Title: Mouse depleted plasma 4 h after intraperitoneal LPS versus saline

C57BL/6J mice received 9 mg/kg lipopolysaccharide (LPS) intraperitoneally, or saline as a control, and plasma was taken 4 h later. The seven most abundant plasma proteins were depleted before analysis. LPS is the main outer-membrane component of Gram-negative bacteria and triggers innate immune activation through TLR4.

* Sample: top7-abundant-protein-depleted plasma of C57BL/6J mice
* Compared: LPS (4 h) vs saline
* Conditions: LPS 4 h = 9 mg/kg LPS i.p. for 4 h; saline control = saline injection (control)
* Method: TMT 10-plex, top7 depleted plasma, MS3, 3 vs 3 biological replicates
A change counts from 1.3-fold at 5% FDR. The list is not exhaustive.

Of 407 proteins compared, 14 were higher and 11 lower in “LPS 4 h” than in “saline control”.

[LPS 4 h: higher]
* Saa3	19-fold, 3/3 agree
* Igfbp1	18-fold, 3/3 agree
* Cxcl10	13-fold, 3/3 agree
* Cxcl1	13-fold, 3/3 agree
* Ccl2	8.4-fold, 3/3 agree
* Ccl7	8.2-fold, 3/3 agree
* Tnfrsf1b	5.7-fold, 3/3 agree
* Cd14	5.2-fold, 3/3 agree
* Ngp	4.9-fold, 3/3 agree
* Mpo	4.7-fold, 3/3 agree
* Hspa8	3.8-fold, 3/3 agree
* Fabp4	3-fold, 3/3 agree
* Tkt	2.9-fold, 3/3 agree
* Lbp	2.2-fold, 3/3 agree

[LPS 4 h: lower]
* Apcs	6-fold, 3/3 agree
* Col3a1	4.3-fold, 3/3 agree
* Igfbp5	3-fold, 3/3 agree
* Orm1	2.8-fold, 3/3 agree
* Tmsb10	2.5-fold, 3/3 agree
* Igfbp4	2.3-fold, 3/3 agree
* Hpx	2.3-fold, 3/3 agree
* Mbl2	2.2-fold, 3/3 agree
* Cpb2	2.2-fold, 3/3 agree
* Ctbs	1.9-fold, 3/3 agree
* Cp	1.9-fold, 3/3 agree

Chemokines, serum amyloid A-3 and IGFBP1 rise together with the neutrophil granule proteins myeloperoxidase and neutrophilic granule protein, the LPS-handling proteins CD14 and LBP, and soluble TNF receptor 2. Intracellular proteins such as HSC70 (Hspa8) and transketolase also increase, which may point to release from activated or damaged cells. Several plasma proteins fall, including serum amyloid P-component, hemopexin, ceruloplasmin and alpha-1-acid glycoprotein 1.